**PF3D7_1347400, Uncharacterized protein in Plasmodium falciparum**

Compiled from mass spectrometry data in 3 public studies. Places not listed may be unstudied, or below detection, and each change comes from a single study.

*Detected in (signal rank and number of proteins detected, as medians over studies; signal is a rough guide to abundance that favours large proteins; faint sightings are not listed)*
- cultured cells: #680 of 4200 (1 study)
- asexual blood stage (Plasmodium falciparum with Homo sapiens): #3100 of 5900 (1 study)
- gametocytes: #3200 of 4700 (1 study)

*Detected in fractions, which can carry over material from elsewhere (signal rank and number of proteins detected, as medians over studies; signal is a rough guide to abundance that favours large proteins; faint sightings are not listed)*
- gametocytes, 35-45% sucrose fraction: #240 of 1700 (1 study)
- gametocytes, 45-60% sucrose fraction: #370 of 1700 (1 study)
- gametocytes, 25-35% sucrose fraction: #390 of 1600 (1 study)